## PPP1R9A (Uncharacterized protein), Cavia porcellus [H0VJH2]

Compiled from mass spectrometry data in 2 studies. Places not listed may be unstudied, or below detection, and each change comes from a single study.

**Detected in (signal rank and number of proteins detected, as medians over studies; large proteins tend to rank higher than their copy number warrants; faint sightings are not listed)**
retina — no. 2300 of 6600 (1 study)
choroid — no. 3800 of 6700 (1 study)

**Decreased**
aortic constriction plus isoproterenol heart failure vs sham control — left ventricle free wall of guinea pig hearts — 1.4x (n=4)

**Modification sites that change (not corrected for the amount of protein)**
S864 phosphorylation (XP_013013741.1): aortic constriction plus isoproterenol heart failure vs sham control — left ventricle free wall of guinea pig hearts — 2x higher (n=4)